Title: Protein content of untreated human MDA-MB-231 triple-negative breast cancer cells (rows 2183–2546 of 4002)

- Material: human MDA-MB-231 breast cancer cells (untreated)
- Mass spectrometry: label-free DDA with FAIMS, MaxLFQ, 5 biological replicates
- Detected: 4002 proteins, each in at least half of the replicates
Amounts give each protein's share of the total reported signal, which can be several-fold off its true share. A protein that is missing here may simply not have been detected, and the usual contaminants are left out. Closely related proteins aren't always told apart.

rank,symbol,protein_name,amount (ppm),detected_in
2183,C11orf98,Uncharacterized protein C11orf98,42,5/5
2184,MPI,Mannose-6-phosphate isomerase,42,5/5
2185,MIA3,Transport and Golgi organization protein 1 homolog,42,5/5
2186,IDH3B,"Isocitrate dehydrogenase [NAD] subunit beta, mitochondrial",42,5/5
2187,RTCA,RNA 3'-terminal phosphate cyclase,42,5/5
2188,PIK3C2A,Phosphatidylinositol 4-phosphate 3-kinase C2 domain-containing subunit alpha,42,5/5
2189,ANAPC7,Anaphase-promoting complex subunit 7,42,5/5
2190,RTRAF,"RNA transcription, translation and transport factor protein",42,5/5
2191,RAB23,Ras-related protein Rab-23,42,5/5
2192,PIGS,GPI-anchor transamidase component PIGS,42,5/5
2193,GBP1,Guanylate-binding protein 1,42,5/5
2194,CRLF3,Cytokine receptor-like factor 3,42,5/5
2195,ABHD14B,Putative protein-lysine deacylase ABHD14B,42,5/5
2196,KRR1,KRR1 small subunit processome component homolog,42,5/5
2197,SUCLA2,"Succinate--CoA ligase [ADP-forming] subunit beta, mitochondrial",41,5/5
2198,OSGEP,tRNA N6-adenosine threonylcarbamoyltransferase,41,5/5
2199,TOLLIP,Toll-interacting protein,41,5/5
2200,MSH6,DNA mismatch repair protein Msh6,41,5/5
2201,CDK11B/CDK11A,Cyclin-dependent kinase 11B,41,5/5
2202,NPM3,Nucleoplasmin-3,41,3/5
2203,LEO1,RNA polymerase-associated protein LEO1,41,5/5
2204,PPP1R14B,Protein phosphatase 1 regulatory subunit 14B,41,5/5
2205,LRPAP1,Alpha-2-macroglobulin receptor-associated protein,41,5/5
2206,NAE1,NEDD8-activating enzyme E1 regulatory subunit,41,5/5
2207,IAH1,Isoamyl acetate-hydrolyzing esterase 1 homolog,41,5/5
2208,APIP,Methylthioribulose-1-phosphate dehydratase,41,5/5
2209,WASL,Actin nucleation-promoting factor WASL,41,5/5
2210,SEPHS1,"Selenide, water dikinase 1",41,5/5
2211,UBE2O,(E3-independent) E2 ubiquitin-conjugating enzyme,41,5/5
2212,PURA,Transcriptional activator protein Pur-alpha,41,5/5
2213,ARHGAP5,Rho GTPase-activating protein 5,41,5/5
2214,ARMT1,Damage-control phosphatase ARMT1,41,5/5
2215,SPCS2,Signal peptidase complex subunit 2,41,5/5
2216,ADAM9,Disintegrin and metalloproteinase domain-containing protein 9,41,5/5
2217,RAB3GAP2,Rab3 GTPase-activating protein non-catalytic subunit,41,5/5
2218,GALK1,Galactokinase,41,5/5
2219,UHRF1,E3 ubiquitin-protein ligase UHRF1,41,5/5
2220,GCLM,Glutamate--cysteine ligase regulatory subunit,41,5/5
2221,PSMG1,Proteasome assembly chaperone 1,41,5/5
2222,MDC1,Mediator of DNA damage checkpoint protein 1,41,5/5
2223,NUP54,Nucleoporin p54,41,5/5
2224,LIN7C,Protein lin-7 homolog C,41,5/5
2225,ELP1,Elongator complex protein 1,41,5/5
2226,GMPPA,Mannose-1-phosphate guanylyltransferase regulatory subunit alpha,41,5/5
2227,TRIP11,Thyroid receptor-interacting protein 11,41,5/5
2228,ELP3,Elongator complex protein 3,41,5/5
2229,PTCD3,Small ribosomal subunit protein mS39,41,5/5
2230,TP53,Cellular tumor antigen p53,41,5/5
2231,IST1,IST1 homolog,41,5/5
2232,ARL2,ADP-ribosylation factor-like protein 2,40,5/5
2233,NLN,"Neurolysin, mitochondrial",40,5/5
2234,MRPS27,Small ribosomal subunit protein mS27,40,5/5
2235,ACOT1/ACOT2,Acyl-coenzyme A thioesterase 1,40,5/5
2236,LNPEP,Leucyl-cystinyl aminopeptidase,40,5/5
2237,BANF1,Barrier-to-autointegration factor,40,5/5
2238,NIF3L1,NIF3-like protein 1,40,5/5
2239,CFDP1,Craniofacial development protein 1,40,5/5
2240,PRMT3,Protein arginine N-methyltransferase 3,40,5/5
2241,ELMO2,Engulfment and cell motility protein 2,40,5/5
2242,PLXNA1,Plexin-A1,40,5/5
2243,CCN2,CCN family member 2,40,5/5
2244,SEPTIN8,Septin-8,40,5/5
2245,RBM17,Splicing factor 45,40,5/5
2246,MCU,"Calcium uniporter protein, mitochondrial",40,5/5
2247,NCBP2,Nuclear cap-binding protein subunit 2,40,5/5
2248,GADD45GIP1,Large ribosomal subunit protein mL64,40,4/5
2249,PRPSAP1,Phosphoribosyl pyrophosphate synthase-associated protein 1,40,5/5
2250,EPS8,Epidermal growth factor receptor kinase substrate 8,40,5/5
2251,TMSB10,Thymosin beta-10,40,5/5
2252,DNAJC10,DnaJ homolog subfamily C member 10,40,5/5
2253,PRKAG1,5'-AMP-activated protein kinase subunit gamma-1,40,5/5
2254,UGT8,2-hydroxyacylsphingosine 1-beta-galactosyltransferase,40,5/5
2255,RRP9,U3 small nucleolar RNA-interacting protein 2,40,5/5
2256,KIF2A,Kinesin-like protein,40,5/5
2257,ACOT13,Acyl-coenzyme A thioesterase 13,40,4/5
2258,CASK,Peripheral plasma membrane protein CASK,40,5/5
2259,SMARCC2,SWI/SNF complex subunit SMARCC2,40,5/5
2260,DDX27,Probable ATP-dependent RNA helicase DDX27,40,5/5
2261,TBL3,Transducin beta-like protein 3,40,5/5
2262,PITHD1,PITH domain-containing protein 1,40,5/5
2263,SMAP1,Stromal membrane-associated protein 1,40,4/5
2264,SLC35B2,Adenosine 3'-phospho 5'-phosphosulfate transporter 1,40,5/5
2265,WRNIP1,ATPase WRNIP1,40,5/5
2266,AGO2,Protein argonaute-2,40,5/5
2267,PDS5B,Sister chromatid cohesion protein PDS5 homolog B,40,5/5
2268,UBE2T,Ubiquitin-conjugating enzyme E2 T,40,5/5
2269,CSPG4,Chondroitin sulfate proteoglycan 4,40,5/5
2270,TP53BP1,TP53-binding protein 1,40,5/5
2271,RHOC,Rho-related GTP-binding protein RhoC,40,4/5
2272,STT3B,Dolichyl-diphosphooligosaccharide--protein glycosyltransferase subunit STT3B,40,5/5
2273,GNAI3,Guanine nucleotide-binding protein G(i) subunit alpha-3,39,5/5
2274,OCIAD2,OCIA domain-containing protein 2,39,5/5
2275,DDX47,Probable ATP-dependent RNA helicase DDX47,39,5/5
2276,MRPL21,Large ribosomal subunit protein bL21m,39,4/5
2277,LZIC,Protein LZIC,39,4/5
2278,MYO5A,Unconventional myosin-Va,39,5/5
2279,PUM1,Pumilio homolog 1,39,5/5
2280,SVIL,Supervillin,39,5/5
2281,BID,BH3-interacting domain death agonist,39,4/5
2282,RACGAP1,Rac GTPase-activating protein 1,39,5/5
2283,BLMH,Bleomycin hydrolase,39,5/5
2284,RSL24D1,Probable ribosome biogenesis protein RLP24,39,4/5
2285,PLAT,Tissue-type plasminogen activator,39,5/5
2286,NDUFS5,NADH dehydrogenase [ubiquinone] iron-sulfur protein 5,39,5/5
2287,RAD23A,UV excision repair protein RAD23 homolog A,39,5/5
2288,ALDH2,"Aldehyde dehydrogenase, mitochondrial",39,5/5
2289,PDXDC1,Pyridoxal-dependent decarboxylase domain-containing protein 1,39,5/5
2290,LNPK,Endoplasmic reticulum junction formation protein lunapark,39,5/5
2291,ARID1A,AT-rich interactive domain-containing protein 1A,39,5/5
2292,F11R,Junctional adhesion molecule A,39,5/5
2293,APPL1,DCC-interacting protein 13-alpha,39,5/5
2294,AHCTF1,Protein ELYS,39,5/5
2295,PLXNB2,Plexin-B2,39,5/5
2296,JPT1,Jupiter microtubule associated homolog 1,39,5/5
2297,SRRM1,Serine/arginine repetitive matrix protein 1,39,5/5
2298,SDF2,Stromal cell-derived factor 2,39,5/5
2299,DOCK9,Dedicator of cytokinesis protein 9,39,5/5
2300,WDR11,WD repeat-containing protein 11,39,5/5
2301,EML2,Echinoderm microtubule-associated protein-like 2,39,5/5
2302,QTRT2,Queuine tRNA-ribosyltransferase accessory subunit 2,39,5/5
2303,MAPKAPK3,MAP kinase-activated protein kinase 3,39,5/5
2304,PYM1,Partner of Y14 and mago,39,5/5
2305,RPF2,Ribosome production factor 2 homolog,39,5/5
2306,CHAMP1,Chromosome alignment-maintaining phosphoprotein 1,39,5/5
2307,NUDCD3,NudC domain-containing protein 3,39,5/5
2308,ASF1A,Histone chaperone ASF1A,39,5/5
2309,SEC24D,Protein transport protein Sec24D,39,5/5
2310,TRAPPC8,Trafficking protein particle complex subunit 8,38,5/5
2311,RNF214,RING finger protein 214,38,5/5
2312,CDH11,Cadherin-11,38,5/5
2313,LACTB2,Endoribonuclease LACTB2,38,5/5
2314,GATAD2B,Transcriptional repressor p66-beta,38,5/5
2315,GSK3B,Glycogen synthase kinase-3 beta,38,5/5
2316,SREK1,Splicing regulatory glutamine/lysine-rich protein 1,38,4/5
2317,NUP58,Nucleoporin p58/p45,38,4/5
2318,ACTR1B,Beta-centractin,38,5/5
2319,LOXL2,Lysyl oxidase homolog 2,38,5/5
2320,MARCHF5,E3 ubiquitin-protein ligase MARCHF5,38,5/5
2321,PURB,Transcriptional regulator protein Pur-beta,38,5/5
2322,XRCC4,DNA repair protein XRCC4,38,5/5
2323,MRPS23,Small ribosomal subunit protein mS23,38,5/5
2324,ZYG11B,Protein zyg-11 homolog B,38,5/5
2325,AGFG1,Arf-GAP domain and FG repeat-containing protein 1,38,3/5
2326,IFIT2,Interferon-induced protein with tetratricopeptide repeats 2,38,5/5
2327,SCARB2,Lysosome membrane protein 2,38,5/5
2328,DLGAP5,Disks large-associated protein 5,38,5/5
2329,RIGI,Antiviral innate immune response receptor RIG-I,38,5/5
2330,EEA1,Early endosome antigen 1,38,5/5
2331,SF3B4,Splicing factor 3B subunit 4,38,4/5
2332,SZRD1,SUZ RNA-binding domain-containing,38,5/5
2333,SLC39A14,Metal cation symporter ZIP14,38,5/5
2334,M6PR,Cation-dependent mannose-6-phosphate receptor,38,5/5
2335,PTPN12,Tyrosine-protein phosphatase non-receptor type 12,38,5/5
2336,DERA,Deoxyribose-phosphate aldolase,38,5/5
2337,EXOC1,Exocyst complex component 1,37,5/5
2338,RTF2,Replication termination factor 2,37,5/5
2339,UQCRH,"Cytochrome b-c1 complex subunit 6, mitochondrial",37,5/5
2340,ARHGEF18,Rho guanine nucleotide exchange factor 18,37,5/5
2341,PPP4R1,Serine/threonine-protein phosphatase 4 regulatory subunit 1,37,5/5
2342,NUDT19,Acyl-coenzyme A diphosphatase NUDT19,37,5/5
2343,PTPRJ,Receptor-type tyrosine-protein phosphatase eta,37,5/5
2344,GEMIN5,Gem-associated protein 5,37,5/5
2345,SNX1,Sorting nexin-1,37,5/5
2346,TTC38,Tetratricopeptide repeat protein 38,37,5/5
2347,RAB27A,Ras-related protein Rab-27A,37,5/5
2348,TRMT61A,tRNA (adenine(58)-N(1))-methyltransferase catalytic subunit TRMT61A,37,5/5
2349,NDUFV1,"NADH dehydrogenase [ubiquinone] flavoprotein 1, mitochondrial",37,5/5
2350,UTP14A,U3 small nucleolar RNA-associated protein 14 homolog A,37,5/5
2351,MAP4K5,Mitogen-activated protein kinase kinase kinase kinase 5,37,5/5
2352,RALB,Ras-related protein Ral-B,37,5/5
2353,TRIM26,Tripartite motif-containing protein 26,37,5/5
2354,MRPS16,Small ribosomal subunit protein bS16m,37,5/5
2355,METAP1,Methionine aminopeptidase 1,37,5/5
2356,MCCC1,"Methylcrotonoyl-CoA carboxylase subunit alpha, mitochondrial",37,5/5
2357,ARHGEF28,Rho guanine nucleotide exchange factor 28,37,5/5
2358,UBE2V1,Ubiquitin-conjugating enzyme E2 variant 1,37,3/5
2359,IPO8,Importin-8,37,5/5
2360,TUBGCP2,Gamma-tubulin complex component 2,37,5/5
2361,ABR,Active breakpoint cluster region-related protein,37,5/5
2362,SPTLC2,Serine palmitoyltransferase 2,37,5/5
2363,FADD,FAS-associated death domain protein,37,5/5
2364,TOM1L2,TOM1-like protein 2,37,4/5
2365,TOP2B,DNA topoisomerase 2-beta,37,5/5
2366,EMC8,ER membrane protein complex subunit 8,37,5/5
2367,LEMD3,Inner nuclear membrane protein Man1,37,5/5
2368,KRAS,GTPase KRas,37,4/5
2369,DCTN4,Dynactin subunit 4,37,5/5
2370,AFG2A,ATPase family gene 2 protein homolog A,37,5/5
2371,ERGIC2,Endoplasmic reticulum-Golgi intermediate compartment protein 2,36,5/5
2372,NUP88,Nuclear pore complex protein Nup88,36,5/5
2373,RPS6KA3,Ribosomal protein S6 kinase alpha-3,36,5/5
2374,EXOSC5,Exosome complex component RRP46,36,5/5
2375,SCAF4,SR-related and CTD-associated factor 4,36,5/5
2376,UBXN4,UBX domain-containing protein 4,36,5/5
2377,SPCS3,Signal peptidase complex subunit 3,36,3/5
2378,ATAD3B,ATPase family AAA domain-containing protein 3B,36,5/5
2379,SIN3A,Paired amphipathic helix protein Sin3a,36,5/5
2380,COPS7A,COP9 signalosome complex subunit 7a,36,5/5
2381,PKP2,Plakophilin-2,36,5/5
2382,PPP2R1B,Serine/threonine-protein phosphatase 2A 65 kDa regulatory subunit A beta isoform,36,5/5
2383,ALG2,"Alpha-1,3/1,6-mannosyltransferase ALG2",36,5/5
2384,YY1/YY2,Transcriptional repressor protein YY1,36,4/5
2385,NOL10,Nucleolar protein 10,36,5/5
2386,MRPL13,Large ribosomal subunit protein uL13m,36,5/5
2387,CLGN,Calmegin,36,5/5
2388,PPP6R1,Serine/threonine-protein phosphatase 6 regulatory subunit 1,36,5/5
2389,CALB2,Calretinin,36,4/5
2390,CUL5,Cullin-5,36,5/5
2391,NEXN,Nexilin,36,5/5
2392,IRF2BPL,Probable E3 ubiquitin-protein ligase IRF2BPL,36,5/5
2393,ATL2,Atlastin-2,36,5/5
2394,ARAP1,"Arf-GAP with Rho-GAP domain, ANK repeat and PH domain-containing protein 1",36,5/5
2395,NMI,N-myc-interactor,36,5/5
2396,GLG1,Golgi apparatus protein 1,36,5/5
2397,LEMD2,LEM domain-containing protein 2,36,5/5
2398,DUSP23,Dual specificity protein phosphatase 23,36,4/5
2399,CLUH,Clustered mitochondria protein homolog,36,5/5
2400,CDC42BPB,Serine/threonine-protein kinase MRCK beta,36,5/5
2401,ANKRD28,Serine/threonine-protein phosphatase 6 regulatory ankyrin repeat subunit A,36,5/5
2402,DBT,"Lipoamide acyltransferase component of branched-chain alpha-keto acid dehydrogenase complex, mitochondrial",36,4/5
2403,PIGT,GPI-anchor transamidase component PIGT,36,5/5
2404,WASHC4,WASH complex subunit 4,36,5/5
2405,PLOD3,Multifunctional procollagen lysine hydroxylase and glycosyltransferase LH3,35,5/5
2406,NDUFAF2,NADH dehydrogenase [ubiquinone] 1 alpha subcomplex assembly factor 2,35,5/5
2407,HEBP2,Heme-binding protein 2,35,5/5
2408,KLC2,Kinesin light chain 2,35,5/5
2409,NSD2,Histone-lysine N-methyltransferase NSD2,35,5/5
2410,ACTR10,Actin-related protein 10,35,5/5
2411,BCAR1,Breast cancer anti-estrogen resistance protein 1,35,5/5
2412,DNAJC11,DnaJ homolog subfamily C member 11,35,5/5
2413,PYCR3,Pyrroline-5-carboxylate reductase 3,35,5/5
2414,COPG2,Coatomer subunit gamma-2,35,5/5
2415,SNX9,Sorting nexin-9,35,5/5
2416,FTO,Alpha-ketoglutarate-dependent dioxygenase FTO,35,5/5
2417,NDUFA10,"NADH dehydrogenase [ubiquinone] 1 alpha subcomplex subunit 10, mitochondrial",35,5/5
2418,GLYR1,Cytokine-like nuclear factor N-PAC,35,4/5
2419,FRG1,Protein FRG1,35,4/5
2420,DUSP4,Dual specificity protein phosphatase 4,35,5/5
2421,GLRX,Glutaredoxin-1,35,5/5
2422,NME7,Nucleoside diphosphate kinase homolog 7,35,5/5
2423,CDS2,Phosphatidate cytidylyltransferase 2,35,5/5
2424,CIAO1,Probable cytosolic iron-sulfur protein assembly protein CIAO1,35,5/5
2425,SEC24A,Protein transport protein Sec24A,35,5/5
2426,NELFCD,Negative elongation factor C/D,35,5/5
2427,NAA20,N-alpha-acetyltransferase 20,35,5/5
2428,SEC16A,Protein transport protein Sec16A,35,5/5
2429,UNC119,Protein unc-119 homolog A,35,3/5
2430,CDK7,Cyclin-dependent kinase 7,35,5/5
2431,BUD31,Protein BUD31 homolog,35,5/5
2432,UCHL5,Ubiquitin carboxyl-terminal hydrolase isozyme L5,35,5/5
2433,NOC2L,Nucleolar complex protein 2 homolog,35,5/5
2434,FN3KRP,Ketosamine-3-kinase,34,4/5
2435,TRIOBP,TRIO and F-actin-binding protein,34,5/5
2436,AURKA,Aurora kinase A,34,5/5
2437,UBE2S,Ubiquitin-conjugating enzyme E2 S,34,5/5
2438,PPM1A,Protein phosphatase 1A,34,5/5
2439,RAI14,Ankycorbin,34,5/5
2440,RBMS2,"RNA-binding motif, single-stranded-interacting protein 2",34,5/5
2441,RMDN3,Regulator of microtubule dynamics protein 3,34,5/5
2442,APBB1IP,Amyloid beta A4 precursor protein-binding family B member 1-interacting protein,34,5/5
2443,TEX10,Testis-expressed protein 10,34,5/5
2444,NENF,Neudesin,34,4/5
2445,SP100,Nuclear autoantigen Sp-100,34,5/5
2446,TRAM1,Translocating chain-associated membrane protein 1,34,5/5
2447,LRRC8A,Volume-regulated anion channel subunit LRRC8A,34,5/5
2448,GNG12,Guanine nucleotide-binding protein G(I)/G(S)/G(O) subunit gamma-12,34,5/5
2449,WDR45B,WD repeat domain phosphoinositide-interacting protein 3,34,4/5
2450,KIF11,Kinesin-like protein KIF11,34,5/5
2451,MCAM,Cell surface glycoprotein MUC18,34,5/5
2452,NOSIP,Nitric oxide synthase-interacting protein,34,5/5
2453,HMGCS1,"Hydroxymethylglutaryl-CoA synthase, cytoplasmic",34,5/5
2454,PDCL3,Phosducin-like protein 3,34,5/5
2455,TEAD1,Transcriptional enhancer factor TEF-1,34,5/5
2456,THUMPD3,tRNA (guanine(6)-N(2))-methyltransferase THUMP3,34,5/5
2457,WDR12,Ribosome biogenesis protein WDR12,34,5/5
2458,FYCO1,FYVE and coiled-coil domain-containing protein 1,34,5/5
2459,FMNL1,Formin-like protein 1,34,5/5
2460,CDK4,Cyclin-dependent kinase 4,34,5/5
2461,PHYHD1,Phytanoyl-CoA dioxygenase domain-containing protein 1,34,5/5
2462,CD74,HLA class II histocompatibility antigen gamma chain,34,5/5
2463,ITGA5,Integrin alpha-5,34,5/5
2464,SMARCA1,SWI/SNF-related matrix-associated actin-dependent regulator of chromatin subfamily A member 1,34,5/5
2465,MRPL9,Large ribosomal subunit protein bL9m,34,5/5
2466,VPS25,Vacuolar protein-sorting-associated protein 25,34,5/5
2467,SLAIN2,SLAIN motif-containing protein 2,34,5/5
2468,DHX16,Pre-mRNA-splicing factor ATP-dependent RNA helicase DHX16,34,5/5
2469,SYNJ2,Synaptojanin-2,34,5/5
2470,SH2D4A,SH2 domain-containing protein 4A,34,5/5
2471,MET,Hepatocyte growth factor receptor,34,5/5
2472,RFTN1,Raftlin,34,5/5
2473,USP24,Ubiquitin carboxyl-terminal hydrolase 24,34,5/5
2474,SORBS2,Sorbin and SH3 domain-containing protein 2,34,5/5
2475,PDIA5,Protein disulfide-isomerase A5,34,5/5
2476,EHBP1L1,EH domain-binding protein 1-like protein 1,34,5/5
2477,YOD1,Ubiquitin thioesterase OTU1,34,5/5
2478,ARHGAP17,Rho GTPase-activating protein 17,33,5/5
2479,SURF2,Surfeit locus protein 2,33,4/5
2480,UBXN7,UBX domain-containing protein 7,33,5/5
2481,UHRF2,E3 ubiquitin-protein ligase UHRF2,33,4/5
2482,ANO6,Anoctamin-6,33,5/5
2483,PCYOX1,Prenylcysteine oxidase 1,33,5/5
2484,AARSD1,Alanyl-tRNA editing protein Aarsd1,33,5/5
2485,PKN1,Serine/threonine-protein kinase N1,33,5/5
2486,EXOC8,Exocyst complex component 8,33,5/5
2487,SYAP1,Synapse-associated protein 1,33,5/5
2488,FOXK1,Forkhead box protein K1,33,5/5
2489,SDF2L1,Stromal cell-derived factor 2-like protein 1,33,4/5
2490,ENAH,Protein enabled homolog,33,5/5
2491,QDPR,Dihydropteridine reductase,33,5/5
2492,PCYT2,Ethanolamine-phosphate cytidylyltransferase,33,5/5
2493,PELO,Protein pelota homolog,33,5/5
2494,PRKCI,Protein kinase C iota type,33,5/5
2495,NUB1,NEDD8 ultimate buster 1,33,5/5
2496,WRAP53,Telomerase Cajal body protein 1,33,5/5
2497,NOL6,Nucleolar protein 6,33,5/5
2498,ALAD,Delta-aminolevulinic acid dehydratase,33,5/5
2499,VPS35L,VPS35 endosomal protein-sorting factor-like,33,5/5
2500,PRPF38A,Pre-mRNA-splicing factor 38A,33,4/5
2501,SFSWAP,"Splicing factor, suppressor of white-apricot homolog",33,5/5
2502,H6PD,GDH/6PGL endoplasmic bifunctional protein,33,5/5
2503,LRWD1,Leucine-rich repeat and WD repeat-containing protein 1,33,5/5
2504,RP2,Protein XRP2,33,5/5
2505,RNMT,mRNA cap guanine-N(7) methyltransferase,33,5/5
2506,ABCC1,Multidrug resistance-associated protein 1,33,5/5
2507,GGH,Gamma-glutamyl hydrolase,33,3/5
2508,WDR55,WD repeat-containing protein 55,33,4/5
2509,PIP4K2A,Phosphatidylinositol 5-phosphate 4-kinase type-2 alpha,33,5/5
2510,MRPL41,Large ribosomal subunit protein mL41,33,5/5
2511,KIAA2013,Uncharacterized protein KIAA2013,33,5/5
2512,ATP5MJ,"ATP synthase F(0) complex subunit j, mitochondrial",33,3/5
2513,RBM15,RNA-binding protein 15,33,5/5
2514,SLC27A4,Long-chain fatty acid transport protein 4,33,5/5
2515,LARP4,La-related protein 4,32,5/5
2516,IMP3,U3 small nucleolar ribonucleoprotein protein IMP3,32,5/5
2517,TBCC,Tubulin-specific chaperone C,32,5/5
2518,AIFM2,Ferroptosis suppressor protein 1,32,3/5
2519,RRP1B,Ribosomal RNA processing protein 1 homolog B,32,5/5
2520,GNB4,Guanine nucleotide-binding protein subunit beta-4,32,4/5
2521,PANK4,4'-phosphopantetheine phosphatase,32,5/5
2522,PDHX,"Pyruvate dehydrogenase protein X component, mitochondrial",32,5/5
2523,TIMM29,Mitochondrial import inner membrane translocase subunit Tim29,32,5/5
2524,PRKAB1,5'-AMP-activated protein kinase subunit beta-1,32,4/5
2525,CARM1,Histone-arginine methyltransferase CARM1,32,5/5
2526,SMARCE1,SWI/SNF-related matrix-associated actin-dependent regulator of chromatin subfamily E member 1,32,5/5
2527,ARRB1,Beta-arrestin-1,32,5/5
2528,CD2BP2,CD2 antigen cytoplasmic tail-binding protein 2,32,3/5
2529,ARHGEF10,Rho guanine nucleotide exchange factor 10,32,5/5
2530,CEP41,Centrosomal protein of 41 kDa,32,5/5
2531,POLDIP2,Polymerase delta-interacting protein 2,32,5/5
2532,MOV10,Helicase MOV-10,32,5/5
2533,GTF3C5,General transcription factor 3C polypeptide 5,32,5/5
2534,RBMXL1,"RNA binding motif protein, X-linked-like-1",32,3/5
2535,CCDC86,Coiled-coil domain-containing protein 86,32,5/5
2536,CLASP1,CLIP-associating protein 1,32,5/5
2537,SMCHD1,Structural maintenance of chromosomes flexible hinge domain-containing protein 1,32,5/5
2538,PPWD1,Peptidylprolyl isomerase domain and WD repeat-containing protein 1,32,5/5
2539,STXBP3,Syntaxin-binding protein 3,32,5/5
2540,PAK4,Serine/threonine-protein kinase PAK 4,32,5/5
2541,CC2D1B,Coiled-coil and C2 domain-containing protein 1B,32,5/5
2542,ARHGEF7,Rho guanine nucleotide exchange factor 7,32,5/5
2543,FAT1,Protocadherin Fat 1,32,5/5
2544,DAXX,Death domain-associated protein 6,32,5/5
2545,MICAL2,[F-actin]-monooxygenase MICAL2,32,5/5
2546,RSU1,Ras suppressor protein 1,32,5/5